**Cholesterol side-chain cleavage enzyme, mitochondrial (Cyp11a1) in Rattus norvegicus**

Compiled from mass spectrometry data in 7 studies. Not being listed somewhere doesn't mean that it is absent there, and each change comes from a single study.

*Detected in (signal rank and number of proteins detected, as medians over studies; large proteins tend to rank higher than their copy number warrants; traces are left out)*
- ovary [rank 32 of 2400 (1 study)]
- testis [rank 1100 of 3000 (4 studies, 850 to 1500)]
- lung [rank 1300 of 2700 (1 study)]

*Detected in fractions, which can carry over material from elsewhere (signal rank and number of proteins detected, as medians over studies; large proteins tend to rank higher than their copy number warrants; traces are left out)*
- adrenal cortex, extracellular matrix [rank 6 of 170 (1 study)]
- spermatids, manchette [rank 470 of 1700 (1 study)]

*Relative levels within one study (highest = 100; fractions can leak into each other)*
- brain 100, testis 18, lung 15, kidney 15, down to spleen 9
- testis 100

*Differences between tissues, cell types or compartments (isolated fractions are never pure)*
- decellularized extracellular matrix from adult Sprague-Dawley rat adrenal cortex | outer fraction vs inner fraction | 2x lower (n=6)
- Rattus norvegicus | testis vs kidney | quantified only in testis (n=4)